== Uncharacterized protein (RHEB), Gallus gallus ==

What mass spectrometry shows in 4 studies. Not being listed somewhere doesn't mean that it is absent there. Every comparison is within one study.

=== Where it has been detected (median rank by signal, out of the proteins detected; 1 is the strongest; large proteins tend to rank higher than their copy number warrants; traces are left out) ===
* chondrogenic micromass culture  rank 2100 of 5900 (1 study)
* bursa of Fabricius (Gallus gallus with Reticuloendotheliosis virus)  rank 2200 of 5600 (1 study)
* midbrain  rank 2900 of 5800 (1 study)

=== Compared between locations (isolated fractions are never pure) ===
* migrasomes (collagen) vs cell body, in Gallus gallus embryo cells: 1.4x higher (n=3)